Pseudomonas putida 3-hydroxyacyl-[acyl-carrier-protein] dehydratase FabZ (fabZ) [Q88MG9]

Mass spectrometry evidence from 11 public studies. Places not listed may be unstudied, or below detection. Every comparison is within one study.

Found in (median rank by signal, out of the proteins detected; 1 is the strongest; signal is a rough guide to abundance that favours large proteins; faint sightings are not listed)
* cultured cells | no. 770 of 1900 (11 studies, middle half 580 to 900)

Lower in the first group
* engineered Pseudomonas putida KT2440 strain 2162 cells; gacA deletion vs parent strain: 2.1x (n=4)
* Pseudomonas putida KT2440 cells in early exponential growth; 0.2 mM NaF vs no NaF in crcB deletion: 1.6x (n=3)